CL 16:1_18:1_18:1_18:1

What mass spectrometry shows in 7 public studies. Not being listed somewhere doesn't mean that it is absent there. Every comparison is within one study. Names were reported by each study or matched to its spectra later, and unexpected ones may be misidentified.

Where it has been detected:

• right ventricle (Ovis aries) [2 studies]
• 1771 cells (Canis lupus familiaris) [1 study]
• Abram cells (Canis lupus familiaris) [1 study]
• Angus cells (Canis lupus familiaris) [1 study]
• Bliley cells (Canis lupus familiaris) [1 study]
• C2 cells (Canis lupus familiaris) [1 study]
• CML10C2 cells (Canis lupus familiaris) [1 study]
• CML6M cells (Canis lupus familiaris) [1 study]
• CMT12 cells (Canis lupus familiaris) [1 study]
• CMT27 cells (Canis lupus familiaris) [1 study]
• CTAC cells (Canis lupus familiaris) [1 study]
• Cindy-HSA cells (Canis lupus familiaris) [1 study]
• D17 cells (Canis lupus familiaris) [1 study]
• DH82 cells (Canis lupus familiaris) [1 study]
• Den-HSA cells (Canis lupus familiaris) [1 study]
• Gracie cells (Canis lupus familiaris) [1 study]
• HMPOS cells (Canis lupus familiaris) [1 study]
• Jones cells (Canis lupus familiaris) [1 study]
• Kinsey cells (Canis lupus familiaris) [1 study]
• McKinley cells (Canis lupus familiaris) [1 study]
• Moresco cells (Canis lupus familiaris) [1 study]
• Nike cells (Canis lupus familiaris) [1 study]
• OS24 cells (Canis lupus familiaris) [1 study]
• OSA8 cells (Canis lupus familiaris) [1 study]
• PARKS cells (Canis lupus familiaris) [1 study]
• SB cells (Canis lupus familiaris) [1 study]
• STSA-1 cells (Canis lupus familiaris) [1 study]
• Tyler1 cells (Canis lupus familiaris) [1 study]
• Tyler2 cells (Canis lupus familiaris) [1 study]
• Yamane cells (Canis lupus familiaris) [1 study]
• A549 cells (Homo sapiens) [1 study]
• A549 cells (Homo sapiens with Rickettsia parkeri) [1 study]
• MIA PaCa-2 cells (Homo sapiens) [1 study]
• optic tectum (Xenopus laevis) [1 study]

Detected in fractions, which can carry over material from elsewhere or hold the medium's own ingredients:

• frontal cortex, extracellular vesicles (Homo sapiens) [1 study]